Pak4, non-specific serine/threonine protein kinase in Rattus norvegicus [B5DF62]

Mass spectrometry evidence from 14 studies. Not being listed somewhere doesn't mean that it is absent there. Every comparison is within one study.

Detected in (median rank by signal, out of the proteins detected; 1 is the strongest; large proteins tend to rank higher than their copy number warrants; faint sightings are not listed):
primitive heart tube	no. 1400 of 7100 (1 study)
heart primordium	no. 1600 of 7200 (1 study)
INS-1 cells	no. 1800 of 5000 (1 study)
INS-1E cells	no. 2900 of 10000 (1 study)
Sertoli cells	no. 2100 of 4400 (1 study)
R28 cells	no. 2200 of 4200 (1 study)
cardiomyocytes	no. 2600 of 5500 (1 study)
submandibular gland	no. 3200 of 4700 (1 study)
kidney	no. 4100 of 7600 (2 studies, 3600 to 4600)
heart	no. 3900 of 6700 (1 study)
hippocampus	no. 4700 of 7700 (2 studies, 3800 to 5600)
bone marrow mesenchymal stromal cells	no. 4800 of 7300 (1 study)
neurointermediate lobe of pituitary	no. 4900 of 7800 (1 study)

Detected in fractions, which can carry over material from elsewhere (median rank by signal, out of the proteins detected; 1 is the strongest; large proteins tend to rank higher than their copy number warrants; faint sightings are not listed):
INS-1E cells, cytoplasm	no. 1500 of 6800 (1 study)

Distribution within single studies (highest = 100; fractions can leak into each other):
fractions of INS-1E cells: cytoplasm 100, whole 37, nucleus 21, membranes 12

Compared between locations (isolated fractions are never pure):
cytoplasm vs total lysate — Rattus norvegicus INS-1E cells — 2.1× higher (n=3)
membrane fraction vs total lysate — Rattus norvegicus INS-1E cells — 3.6× lower (n=3)
nucleus vs total lysate — Rattus norvegicus INS-1E cells — 1.8× lower (n=3)